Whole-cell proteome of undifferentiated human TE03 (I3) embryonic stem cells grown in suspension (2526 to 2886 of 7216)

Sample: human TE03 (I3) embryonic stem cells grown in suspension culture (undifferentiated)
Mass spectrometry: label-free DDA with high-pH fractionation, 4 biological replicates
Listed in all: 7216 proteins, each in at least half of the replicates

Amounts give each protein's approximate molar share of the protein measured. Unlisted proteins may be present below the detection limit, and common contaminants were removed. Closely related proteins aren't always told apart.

| gene name | protein | amount (ppm) | found in |
| --- | --- | --- | --- |
| TRNT1 | CCA tRNA nucleotidyltransferase 1, mitochondrial | 37 | 4/4 |
| MAGT1 | Dolichyl-diphosphooligosaccharide--protein glycosyltransferase subunit MAGT1 | 37 | 4/4 |
| MPHOSPH10 | U3 small nucleolar ribonucleoprotein protein MPP10 | 37 | 4/4 |
| SMYD5 | Protein-lysine N-trimethyltransferase SMYD5 | 37 | 4/4 |
| SYMPK | Symplekin | 37 | 4/4 |
| EIF2B3 | Translation initiation factor eIF2B subunit gamma | 37 | 4/4 |
| MTX1 | Metaxin-1 | 37 | 4/4 |
| ECHDC1 | Ethylmalonyl-CoA decarboxylase | 37 | 4/4 |
| CASP6 | Caspase-6 | 37 | 4/4 |
| CCDC12 | Coiled-coil domain-containing protein 12 | 37 | 4/4 |
| NDUFAF4 | NADH dehydrogenase [ubiquinone] 1 alpha subcomplex assembly factor 4 | 37 | 4/4 |
| SCAMP4 | Secretory carrier-associated membrane protein 4 | 37 | 4/4 |
| PBK | Lymphokine-activated killer T-cell-originated protein kinase | 37 | 4/4 |
| DGLUCY | D-glutamate cyclase, mitochondrial | 37 | 4/4 |
| GNL1 | Guanine nucleotide-binding protein-like 1 | 37 | 4/4 |
| COA4 | Cytochrome c oxidase assembly factor 4 homolog, mitochondrial | 37 | 4/4 |
| PPP4R2 | Serine/threonine-protein phosphatase 4 regulatory subunit 2 | 37 | 4/4 |
| LSM7 | U6 snRNA-associated Sm-like protein LSm7 | 37 | 4/4 |
| MAPRE2 | Microtubule-associated protein RP/EB family member 2 | 37 | 4/4 |
| ZC3H14 | Zinc finger CCCH domain-containing protein 14 | 37 | 4/4 |
| TRIM33 | E3 ubiquitin-protein ligase TRIM33 | 37 | 4/4 |
| PRCC | Proline-rich protein PRCC | 37 | 4/4 |
| CIAO2B | Cytosolic iron-sulfur assembly component 2B | 37 | 4/4 |
| GET4 | Golgi to ER traffic protein 4 homolog | 36 | 4/4 |
| CCDC86 | Coiled-coil domain-containing protein 86 | 36 | 4/4 |
| PTK7 | Inactive tyrosine-protein kinase 7 | 36 | 4/4 |
| ATP6AP1 | V-type proton ATPase subunit S1 | 36 | 4/4 |
| SDAD1 | Protein SDA1 homolog | 36 | 4/4 |
| PEA15 | Astrocytic phosphoprotein PEA-15 | 36 | 3/4 |
| SIN3A | Paired amphipathic helix protein Sin3a | 36 | 4/4 |
| RAD23A | UV excision repair protein RAD23 homolog A | 36 | 4/4 |
| BOD1 | Biorientation of chromosomes in cell division protein 1 | 36 | 4/4 |
| PYCARD | Apoptosis-associated speck-like protein containing a CARD | 36 | 4/4 |
| MRS2 | Magnesium transporter MRS2 homolog, mitochondrial | 36 | 4/4 |
| ACADSB | Short/branched chain specific acyl-CoA dehydrogenase, mitochondrial | 36 | 4/4 |
| TMUB1 | Transmembrane and ubiquitin-like domain-containing protein 1 | 36 | 4/4 |
| CHMP4A | Charged multivesicular body protein 4a | 36 | 4/4 |
| PRPF6 | Pre-mRNA-processing factor 6 | 36 | 4/4 |
| ACOT1/ACOT2 | Acyl-coenzyme A thioesterase 1 | 36 | 4/4 |
| FAF1 | FAS-associated factor 1 | 36 | 4/4 |
| HOOK1 | Protein Hook homolog 1 | 36 | 4/4 |
| PPIG | Peptidyl-prolyl cis-trans isomerase G | 36 | 4/4 |
| DCUN1D5 | DCN1-like protein 5 | 36 | 4/4 |
| TRAPPC4 | Trafficking protein particle complex subunit 4 | 36 | 4/4 |
| S100A4 | Protein S100-A4 | 36 | 4/4 |
| SEC24A | Protein transport protein Sec24A | 36 | 4/4 |
| MRPS18A | Large ribosomal subunit protein mL66 | 36 | 4/4 |
| CGN | Cingulin | 36 | 4/4 |
| ERG28 | Ergosterol biosynthetic protein 28 homolog | 36 | 4/4 |
| AIF1L | Allograft inflammatory factor 1-like | 36 | 4/4 |
| TUBA1C | Tubulin alpha-1C chain | 36 | 4/4 |
| ZNF593 | Zinc finger protein 593 | 36 | 4/4 |
| MMGT1 | ER membrane protein complex subunit 5 | 36 | 4/4 |
| HPF1 | Histone PARylation factor 1 | 36 | 4/4 |
| GALNT2 | Polypeptide N-acetylgalactosaminyltransferase 2 | 35 | 4/4 |
| CDC42EP4 | Cdc42 effector protein 4 | 35 | 4/4 |
| LYRM4 | LYR motif-containing protein 4 | 35 | 4/4 |
| SEC24B | Protein transport protein Sec24B | 35 | 4/4 |
| PRKACB/PRKACA | cAMP-dependent protein kinase catalytic subunit beta | 35 | 4/4 |
| TXNL4A | Thioredoxin-like protein 4A | 35 | 4/4 |
| POLR2A | DNA-directed RNA polymerase II subunit RPB1 | 35 | 4/4 |
| TRMT61A | tRNA (adenine(58)-N(1))-methyltransferase catalytic subunit TRMT61A | 35 | 4/4 |
| UBAC2 | Ubiquitin-associated domain-containing protein 2 | 35 | 4/4 |
| VPS4A | Vacuolar protein sorting-associated protein 4A | 35 | 4/4 |
| RRP1 | Ribosomal RNA processing protein 1 homolog A | 35 | 4/4 |
| MDN1 | Midasin | 35 | 4/4 |
| GNAQ | Guanine nucleotide-binding protein G(q) subunit alpha | 35 | 4/4 |
| DDX56 | Probable ATP-dependent RNA helicase DDX56 | 35 | 4/4 |
| FLYWCH2 | FLYWCH family member 2 | 35 | 4/4 |
| KIF1A | Kinesin-like protein KIF1A | 35 | 4/4 |
| UQCC6 | Ubiquinol-cytochrome c reductase complex assembly factor 6 | 35 | 4/4 |
| M6PR | Cation-dependent mannose-6-phosphate receptor | 35 | 4/4 |
| TSPAN6 | Tetraspanin-6 | 35 | 4/4 |
| ISOC1 | Isochorismatase domain-containing protein 1 | 35 | 4/4 |
| SDE2 | Splicing regulator SDE2 | 35 | 4/4 |
| FADS2 | Acyl-CoA 6-desaturase | 35 | 4/4 |
| SIGMAR1 | Sigma non-opioid intracellular receptor 1 | 35 | 4/4 |
| UBE2E3 | Ubiquitin-conjugating enzyme E2 E3 | 35 | 4/4 |
| ALG8 | Dolichyl pyrophosphate Glc1Man9GlcNAc2 alpha-1,3-glucosyltransferase | 35 | 4/4 |
| NDC80 | Kinetochore protein NDC80 homolog | 35 | 4/4 |
| SCAF4 | SR-related and CTD-associated factor 4 | 35 | 4/4 |
| POGZ | Pogo transposable element with ZNF domain | 35 | 4/4 |
| PCYT2 | Ethanolamine-phosphate cytidylyltransferase | 35 | 4/4 |
| RAB23 | Ras-related protein Rab-23 | 35 | 4/4 |
| L2HGDH | L-2-hydroxyglutarate dehydrogenase, mitochondrial | 35 | 4/4 |
| CD200 | OX-2 membrane glycoprotein | 35 | 3/4 |
| GEMIN2 | Gem-associated protein 2 | 34 | 4/4 |
| LRWD1 | Leucine-rich repeat and WD repeat-containing protein 1 | 34 | 4/4 |
| ISCA1 | Iron-sulfur cluster assembly 1 homolog, mitochondrial | 34 | 4/4 |
| GAMT | Guanidinoacetate N-methyltransferase | 34 | 4/4 |
| EIF2B5 | Translation initiation factor eIF2B subunit epsilon | 34 | 4/4 |
| XPO4 | Exportin-4 | 34 | 4/4 |
| LLGL1 | Lethal(2) giant larvae protein homolog 1 | 34 | 4/4 |
| GNL3L | Guanine nucleotide-binding protein-like 3-like protein | 34 | 4/4 |
| WTAP | Pre-mRNA-splicing regulator WTAP | 34 | 4/4 |
| CLUH | Clustered mitochondria protein homolog | 34 | 4/4 |
| MEA1 | Male-enhanced antigen 1 | 34 | 4/4 |
| MDC1 | Mediator of DNA damage checkpoint protein 1 | 34 | 4/4 |
| UNC119B | Protein unc-119 homolog B | 34 | 4/4 |
| HEATR3 | HEAT repeat-containing protein 3 | 34 | 4/4 |
| RABL3 | Rab-like protein 3 | 34 | 4/4 |
| SPAG7 | Sperm-associated antigen 7 | 34 | 4/4 |
| DDX52 | Probable ATP-dependent RNA helicase DDX52 | 34 | 4/4 |
| GOLGA7 | Golgin subfamily A member 7 | 34 | 4/4 |
| GTF3C4 | General transcription factor 3C polypeptide 4 | 34 | 4/4 |
| MCU | Calcium uniporter protein, mitochondrial | 34 | 4/4 |
| COLGALT1 | Procollagen galactosyltransferase 1 | 34 | 4/4 |
| BRCC3 | Lys-63-specific deubiquitinase BRCC36 | 34 | 4/4 |
| CDK2AP1 | Cyclin-dependent kinase 2-associated protein 1 | 34 | 4/4 |
| MT-ND4 | NADH-ubiquinone oxidoreductase chain 4 | 34 | 4/4 |
| SWAP70 | Switch-associated protein 70 | 34 | 4/4 |
| CHMP1B | Charged multivesicular body protein 1b | 34 | 4/4 |
| CLASP1 | CLIP-associating protein 1 | 34 | 4/4 |
| ATAD3A | ATPase family AAA domain-containing protein 3A | 34 | 4/4 |
| LIN28B | Protein lin-28 homolog B | 34 | 4/4 |
| MFGE8 | Milk fat globule EGF and factor V/VIII domain containing | 34 | 4/4 |
| HEXA | Beta-hexosaminidase subunit alpha | 34 | 4/4 |
| PLCB3 | 1-phosphatidylinositol 4,5-bisphosphate phosphodiesterase beta-3 | 34 | 4/4 |
| RIC8A | Chaperone Ric-8A | 34 | 4/4 |
| PITRM1 | Presequence protease, mitochondrial | 34 | 4/4 |
| WDR74 | WD repeat-containing protein 74 | 33 | 4/4 |
| BUB1B | Mitotic checkpoint serine/threonine-protein kinase BUB1 beta | 33 | 4/4 |
| EDIL3 | EGF-like repeat and discoidin I-like domain-containing protein 3 | 33 | 4/4 |
| GABPA | GA-binding protein alpha chain | 33 | 4/4 |
| CRK | Adapter molecule crk | 33 | 4/4 |
| RNF5 | E3 ubiquitin-protein ligase RNF5 | 33 | 4/4 |
| RAB33B | Ras-related protein Rab-33B | 33 | 4/4 |
| MRPL46 | Large ribosomal subunit protein mL46 | 33 | 4/4 |
| CRIPTO/CRIPTO3 | Protein Cripto | 33 | 4/4 |
| RWDD1 | RWD domain-containing protein 1 | 33 | 4/4 |
| RNASEH2C | Ribonuclease H2 subunit C | 33 | 4/4 |
| ZMAT2 | Zinc finger matrin-type protein 2 | 33 | 4/4 |
| GNAS | Guanine nucleotide-binding protein G(s) subunit alpha isoforms XLas | 33 | 4/4 |
| DLGAP5 | Disks large-associated protein 5 | 33 | 4/4 |
| TRAPPC1 | Trafficking protein particle complex subunit 1 | 33 | 4/4 |
| PDCD2L | Programmed cell death protein 2-like | 33 | 4/4 |
| MRPL3 | Large ribosomal subunit protein uL3m | 33 | 4/4 |
| CHP1 | Calcineurin B homologous protein 1 | 33 | 4/4 |
| ILKAP | Integrin-linked kinase-associated serine/threonine phosphatase 2C | 33 | 4/4 |
| NUSAP1 | Nucleolar and spindle-associated protein 1 | 33 | 4/4 |
| MT1H | Metallothionein-1H | 33 | 4/4 |
| OSGEP | tRNA N6-adenosine threonylcarbamoyltransferase | 33 | 4/4 |
| GRWD1 | Glutamate-rich WD repeat-containing protein 1 | 33 | 4/4 |
| MICOS13 | MICOS complex subunit MIC13 | 33 | 4/4 |
| SLX9 | Ribosome biogenesis protein SLX9 homolog | 33 | 4/4 |
| FAM169A | Soluble lamin-associated protein of 75 kDa | 33 | 4/4 |
| GLMN | Glomulin | 33 | 4/4 |
| VAC14 | Protein VAC14 homolog | 33 | 4/4 |
| NOC3L | Nucleolar complex protein 3 homolog | 33 | 4/4 |
| SCO1 | Protein SCO1 homolog, mitochondrial | 33 | 4/4 |
| THOC7 | THO complex subunit 7 | 32 | 4/4 |
| RCOR1 | REST corepressor 1 | 32 | 4/4 |
| CD276 | CD276 antigen | 32 | 4/4 |
| CYP20A1 | Cytochrome P450 20A1 | 32 | 4/4 |
| ZBTB8OS | Protein archease | 32 | 4/4 |
| SLC30A7 | Zinc transporter 7 | 32 | 4/4 |
| DHRS4/DHRS4L1 | Dehydrogenase/reductase SDR family member 4 | 32 | 4/4 |
| NTMT1 | N-terminal Xaa-Pro-Lys N-methyltransferase 1 | 32 | 4/4 |
| CAP2 | Adenylyl cyclase-associated protein 2 | 32 | 4/4 |
| FAH | Fumarylacetoacetase | 32 | 4/4 |
| BABAM2 | BRISC and BRCA1-A complex member 2 | 32 | 4/4 |
| MRPS11 | Small ribosomal subunit protein uS11m | 32 | 4/4 |
| CRTAP | Cartilage-associated protein | 32 | 4/4 |
| RAB3B | Ras-related protein Rab-3B | 32 | 4/4 |
| GALNT7 | N-acetylgalactosaminyltransferase 7 | 32 | 4/4 |
| NXF1 | Nuclear RNA export factor 1 | 32 | 4/4 |
| LRRC57 | Leucine-rich repeat-containing protein 57 | 32 | 4/4 |
| SCARB2 | Lysosome membrane protein 2 | 32 | 4/4 |
| MRPL28 | Large ribosomal subunit protein bL28m | 32 | 4/4 |
| MTHFS | 5-formyltetrahydrofolate cyclo-ligase | 32 | 4/4 |
| USP48 | Ubiquitin carboxyl-terminal hydrolase 48 | 32 | 4/4 |
| BASP1 | Brain acid soluble protein 1 | 32 | 4/4 |
| FN3KRP | Ketosamine-3-kinase | 32 | 4/4 |
| NOPCHAP1 | NOP protein chaperone 1 | 32 | 4/4 |
| SMARCC2 | SWI/SNF complex subunit SMARCC2 | 32 | 4/4 |
| LEMD3 | Inner nuclear membrane protein Man1 | 32 | 4/4 |
| DPH6 | Diphthine--ammonia ligase | 32 | 4/4 |
| AKAP8L | A-kinase anchor protein 8-like | 32 | 4/4 |
| CRYM | Ketimine reductase mu-crystallin | 32 | 4/4 |
| LARP4B | La-related protein 4B | 32 | 4/4 |
| GFER | FAD-linked sulfhydryl oxidase ALR | 32 | 4/4 |
| DNAAF10 | Dynein axonemal assembly factor 10 | 32 | 4/4 |
| LYSMD2 | LysM and putative peptidoglycan-binding domain-containing protein 2 | 32 | 4/4 |
| PLEKHA5 | Pleckstrin homology domain-containing family A member 5 | 32 | 4/4 |
| THOC3 | THO complex subunit 3 | 32 | 4/4 |
| BLOC1S2 | Biogenesis of lysosome-related organelles complex 1 subunit 2 | 32 | 4/4 |
| SUMF2 | Inactive C-alpha-formylglycine-generating enzyme 2 | 32 | 4/4 |
| EIPR1 | EARP and GARP complex-interacting protein 1 | 31 | 4/4 |
| SREK1 | Splicing regulatory glutamine/lysine-rich protein 1 | 31 | 4/4 |
| ELP2 | Elongator complex protein 2 | 31 | 4/4 |
| LIG1 | DNA ligase 1 | 31 | 4/4 |
| CFAP298 | Cilia- and flagella-associated protein 298 | 31 | 4/4 |
| LIMA1 | LIM domain and actin-binding protein 1 | 31 | 4/4 |
| DBNDD1 | Dysbindin domain-containing protein 1 | 31 | 3/4 |
| TM9SF1 | Transmembrane 9 superfamily member 1 | 31 | 4/4 |
| PWP2 | Periodic tryptophan protein 2 homolog | 31 | 4/4 |
| PDS5B | Sister chromatid cohesion protein PDS5 homolog B | 31 | 4/4 |
| TBPL1 | TATA box-binding protein-like 1 | 31 | 4/4 |
| YTHDC1 | YTH domain-containing protein 1 | 31 | 4/4 |
| TEX10 | Testis-expressed protein 10 | 31 | 4/4 |
| NAGK | N-acetyl-D-glucosamine kinase | 31 | 4/4 |
| ARID1A | AT-rich interactive domain-containing protein 1A | 31 | 4/4 |
| PDPR | Pyruvate dehydrogenase phosphatase regulatory subunit, mitochondrial | 31 | 4/4 |
| MTPAP | Poly(A) RNA polymerase, mitochondrial | 31 | 4/4 |
| CCDC25 | Coiled-coil domain-containing protein 25 | 31 | 4/4 |
| CPD | Carboxypeptidase D | 31 | 4/4 |
| SKIC2 | Superkiller complex protein 2 | 31 | 4/4 |
| THOC1 | THO complex subunit 1 | 31 | 4/4 |
| PIR | Pirin | 31 | 4/4 |
| C2CD5 | C2 domain-containing protein 5 | 31 | 4/4 |
| HACL1 | 2-hydroxyacyl-CoA lyase 1 | 31 | 4/4 |
| BRK1 | Protein BRICK1 | 31 | 4/4 |
| CGNL1 | Cingulin-like protein 1 | 31 | 4/4 |
| NUP58 | Nucleoporin p58/p45 | 31 | 4/4 |
| CUL4A | Cullin-4A | 31 | 4/4 |
| KIF22 | Kinesin-like protein KIF22 | 31 | 4/4 |
| DDX24 | ATP-dependent RNA helicase DDX24 | 31 | 4/4 |
| CNOT2 | CCR4-NOT transcription complex subunit 2 | 31 | 4/4 |
| VPS26C | Vacuolar protein sorting-associated protein 26C | 31 | 4/4 |
| ISCA2 | Iron-sulfur cluster assembly 2 homolog, mitochondrial | 31 | 4/4 |
| ARIH2 | E3 ubiquitin-protein ligase ARIH2 | 31 | 4/4 |
| TRA2A | Transformer-2 protein homolog alpha | 31 | 4/4 |
| CSNK1D | Casein kinase I isoform delta | 31 | 4/4 |
| WASL | Actin nucleation-promoting factor WASL | 31 | 4/4 |
| LGMN | Legumain | 31 | 4/4 |
| NUDT9 | ADP-ribose pyrophosphatase, mitochondrial | 31 | 4/4 |
| INF2 | Inverted formin-2 | 31 | 4/4 |
| GLA | Alpha-galactosidase A | 31 | 4/4 |
| ALKBH5 | RNA demethylase ALKBH5 | 31 | 4/4 |
| MMUT | Methylmalonyl-CoA mutase, mitochondrial | 31 | 4/4 |
| CWF19L1 | CWF19-like protein 1 | 31 | 4/4 |
| NDUFV3 | NADH dehydrogenase [ubiquinone] flavoprotein 3, mitochondrial | 31 | 4/4 |
| COMMD10 | COMM domain-containing protein 10 | 31 | 4/4 |
| SMAP | Small acidic protein | 31 | 4/4 |
| SLC38A1 | Sodium-coupled neutral amino acid symporter 1 | 31 | 4/4 |
| IBA57 | Iron-sulfur cluster assembly factor IBA57, mitochondrial | 31 | 4/4 |
| PPAN | Suppressor of SWI4 1 homolog | 31 | 4/4 |
| RBM27 | RNA-binding protein 27 | 31 | 4/4 |
| CHMP2A | Charged multivesicular body protein 2a | 30 | 4/4 |
| EXOC2 | Exocyst complex component 2 | 30 | 4/4 |
| WNK1 | Serine/threonine-protein kinase WNK1 | 30 | 4/4 |
| POLDIP2 | Polymerase delta-interacting protein 2 | 30 | 4/4 |
| ABHD12 | Lysophosphatidylserine lipase ABHD12 | 30 | 4/4 |
| PIP4P2 | Type 2 phosphatidylinositol 4,5-bisphosphate 4-phosphatase | 30 | 4/4 |
| C19orf53 | Leydig cell tumor 10 kDa protein homolog | 30 | 4/4 |
| SUGP2 | SURP and G-patch domain-containing protein 2 | 30 | 4/4 |
| LYRM7 | Complex III assembly factor LYRM7 | 30 | 4/4 |
| USP28 | Ubiquitin carboxyl-terminal hydrolase 28 | 30 | 4/4 |
| ATP6V0A1 | V-type proton ATPase 116 kDa subunit a 1 | 30 | 4/4 |
| MTHFD2 | Bifunctional methylenetetrahydrofolate dehydrogenase/cyclohydrolase, mitochondrial | 30 | 4/4 |
| TMTC3 | Protein O-mannosyl-transferase TMTC3 | 30 | 4/4 |
| MRPS35 | Small ribosomal subunit protein mS35 | 30 | 4/4 |
| TRIM24 | Transcription intermediary factor 1-alpha | 30 | 4/4 |
| TSEN15 | tRNA-splicing endonuclease subunit Sen15 | 30 | 4/4 |
| MRPS28 | Small ribosomal subunit protein bS1m | 30 | 4/4 |
| HGH1 | Protein HGH1 homolog | 30 | 4/4 |
| PTPN6 | Tyrosine-protein phosphatase non-receptor type 6 | 30 | 4/4 |
| ABRAXAS2 | BRISC complex subunit Abraxas 2 | 30 | 4/4 |
| CCS | Copper chaperone for superoxide dismutase | 30 | 4/4 |
| SPTLC2 | Serine palmitoyltransferase 2 | 30 | 4/4 |
| DDX50 | ATP-dependent RNA helicase DDX50 | 30 | 4/4 |
| GIGYF2 | GRB10-interacting GYF protein 2 | 30 | 4/4 |
| ATXN2 | Ataxin-2 | 30 | 4/4 |
| NRDC | Nardilysin | 30 | 4/4 |
| SLTM | SAFB-like transcription modulator | 30 | 4/4 |
| RCOR2 | REST corepressor 2 | 30 | 4/4 |
| STK4 | Serine/threonine-protein kinase 4 | 30 | 4/4 |
| CDK5RAP3 | CDK5 regulatory subunit-associated protein 3 | 30 | 4/4 |
| PCYT1B | Choline-phosphate cytidylyltransferase B | 30 | 4/4 |
| WDR46 | WD repeat-containing protein 46 | 30 | 4/4 |
| ADO | 2-aminoethanethiol dioxygenase | 30 | 4/4 |
| ETHE1 | Persulfide dioxygenase ETHE1, mitochondrial | 30 | 4/4 |
| NDRG3 | Protein NDRG3 | 30 | 4/4 |
| PCCA | Propionyl-CoA carboxylase alpha chain, mitochondrial | 30 | 4/4 |
| JAGN1 | Protein jagunal homolog 1 | 30 | 4/4 |
| LUC7L | Putative RNA-binding protein Luc7-like 1 | 30 | 4/4 |
| OXCT1 | Succinyl-CoA:3-ketoacid coenzyme A transferase 1, mitochondrial | 30 | 4/4 |
| CPPED1 | Serine/threonine-protein phosphatase CPPED1 | 30 | 4/4 |
| LPCAT3 | Lysophospholipid acyltransferase 5 | 30 | 4/4 |
| PTPN23 | Tyrosine-protein phosphatase non-receptor type 23 | 30 | 4/4 |
| PRRC2A | Protein PRRC2A | 30 | 4/4 |
| EPB41L5 | Band 4.1-like protein 5 | 30 | 4/4 |
| MMAB | Corrinoid adenosyltransferase MMAB | 30 | 4/4 |
| AK6 | Adenylate kinase isoenzyme 6 | 30 | 4/4 |
| ARAF | Serine/threonine-protein kinase A-Raf | 30 | 4/4 |
| CEND1 | Cell cycle exit and neuronal differentiation protein 1 | 30 | 4/4 |
| GGH | Gamma-glutamyl hydrolase | 30 | 4/4 |
| PIGT | GPI-anchor transamidase component PIGT | 29 | 4/4 |
| CSK | Tyrosine-protein kinase CSK | 29 | 4/4 |
| CNMD | Leukocyte cell-derived chemotaxin 1 | 29 | 4/4 |
| ANLN | Anillin | 29 | 4/4 |
| LTV1 | Protein LTV1 homolog | 29 | 4/4 |
| FAM177A1 | Protein FAM177A1 | 29 | 4/4 |
| SCD | Stearoyl-CoA desaturase | 29 | 4/4 |
| NIF3L1 | NIF3-like protein 1 | 29 | 4/4 |
| ERGIC3 | Endoplasmic reticulum-Golgi intermediate compartment protein 3 | 29 | 4/4 |
| FAM120A | Constitutive coactivator of PPAR-gamma-like protein 1 | 29 | 4/4 |
| RNASEH2B | Ribonuclease H2 subunit B | 29 | 4/4 |
| DPH5 | Diphthine methyl ester synthase | 29 | 4/4 |
| HDDC3 | Guanosine-3',5'-bis(diphosphate) 3'-pyrophosphohydrolase MESH1 | 29 | 4/4 |
| PUS1 | Pseudouridylate synthase 1 homolog | 29 | 4/4 |
| KIF2A | Kinesin-like protein KIF2A | 29 | 4/4 |
| WDR75 | WD repeat-containing protein 75 | 29 | 4/4 |
| KIF4A | Chromosome-associated kinesin KIF4A | 29 | 4/4 |
| PPIC | Peptidyl-prolyl cis-trans isomerase C | 29 | 4/4 |
| LCK | Tyrosine-protein kinase Lck | 29 | 4/4 |
| PRKAG1 | 5'-AMP-activated protein kinase subunit gamma-1 | 29 | 4/4 |
| ATP13A1 | Endoplasmic reticulum transmembrane helix translocase | 29 | 4/4 |
| LEFTY2/LEFTY1 | Left-right determination factor 2 | 29 | 4/4 |
| MYO1E | Unconventional myosin-Ie | 29 | 4/4 |
| CTDSPL2 | CTD small phosphatase-like protein 2 | 29 | 4/4 |
| ACSS3 | Acyl-CoA synthetase short-chain family member 3, mitochondrial | 29 | 4/4 |
| SMARCD2 | SWI/SNF-related matrix-associated actin-dependent regulator of chromatin subfamily D member 2 | 29 | 4/4 |
| AURKA | Aurora kinase A | 29 | 4/4 |
| ARMCX3 | Armadillo repeat-containing X-linked protein 3 | 29 | 4/4 |
| SCYL1 | N-terminal kinase-like protein | 29 | 4/4 |
| RHOT1 | Mitochondrial Rho GTPase 1 | 29 | 4/4 |
| LAMC1 | Laminin subunit gamma-1 | 29 | 4/4 |
| YME1L1 | ATP-dependent zinc metalloprotease YME1L1 | 29 | 4/4 |
| RBM34 | RNA-binding protein 34 | 29 | 4/4 |
| SUN1 | SUN domain-containing protein 1 | 29 | 4/4 |
| HMCES | Abasic site processing protein HMCES | 29 | 4/4 |
| RACGAP1 | Rac GTPase-activating protein 1 | 28 | 4/4 |
| CD2BP2 | CD2 antigen cytoplasmic tail-binding protein 2 | 28 | 4/4 |
| GK/GK3 | Glycerol kinase | 28 | 4/4 |
| NENF | Neudesin | 28 | 4/4 |
| SAP30BP | SAP30-binding protein | 28 | 4/4 |
| ORC4 | Origin recognition complex subunit 4 | 28 | 4/4 |
| LDHD | Probable D-lactate dehydrogenase, mitochondrial | 28 | 4/4 |
| CAMK2D | Calcium/calmodulin-dependent protein kinase type II subunit delta | 28 | 4/4 |
| DIMT1 | Dimethyladenosine transferase | 28 | 4/4 |
| NOC4L | Nucleolar complex protein 4 homolog | 28 | 4/4 |
| NCSTN | Nicastrin | 28 | 4/4 |
| AAMP | Angio-associated migratory cell protein | 28 | 4/4 |
| NRM | Nurim | 28 | 4/4 |
| SHPK | Sedoheptulokinase | 28 | 4/4 |
| RBM42 | RNA-binding protein 42 | 28 | 4/4 |
| ARMCX1 | Armadillo repeat-containing X-linked protein 1 | 28 | 4/4 |
| TP53 | Cellular tumor antigen p53 | 28 | 4/4 |
| RPP25 | Ribonuclease P protein subunit p25 | 28 | 4/4 |
| STX17 | Syntaxin-17 | 28 | 4/4 |
| NCK1 | SH2/SH3 adapter protein NCK1 | 28 | 4/4 |
| ZNF638 | Zinc finger protein 638 | 28 | 4/4 |
| TBCC | Tubulin-specific chaperone C | 28 | 4/4 |
| CEPT1 | Choline/ethanolaminephosphotransferase 1 | 28 | 4/4 |
| SHC1 | SHC-transforming protein 1 | 28 | 4/4 |
| EIF2D | Eukaryotic translation initiation factor 2D | 28 | 4/4 |
| RABGGTA | Geranylgeranyl transferase type-2 subunit alpha | 28 | 4/4 |
| RAB5B | Ras-related protein Rab-5B | 28 | 4/4 |
| SP1 | Transcription factor Sp1 | 28 | 4/4 |
| TUBB8 | Tubulin beta-8 chain | 28 | 4/4 |
| PTPN12 | Tyrosine-protein phosphatase non-receptor type 12 | 28 | 4/4 |
| AASDHPPT | L-aminoadipate-semialdehyde dehydrogenase-phosphopantetheinyl transferase | 28 | 4/4 |
| RIOX1 | Ribosomal oxygenase 1 | 28 | 4/4 |
| TMX3 | Protein disulfide-isomerase TMX3 | 28 | 4/4 |
| TLE1 | Transducin-like enhancer protein 1 | 28 | 4/4 |
| ZNF185 | Zinc finger protein 185 | 28 | 4/4 |
| ZNF687 | Zinc finger protein 687 | 28 | 4/4 |
| ERMP1 | Endoplasmic reticulum metallopeptidase 1 | 28 | 4/4 |
| GATAD2B | Transcriptional repressor p66-beta | 28 | 4/4 |
| CWC27 | Spliceosome-associated protein CWC27 homolog | 28 | 4/4 |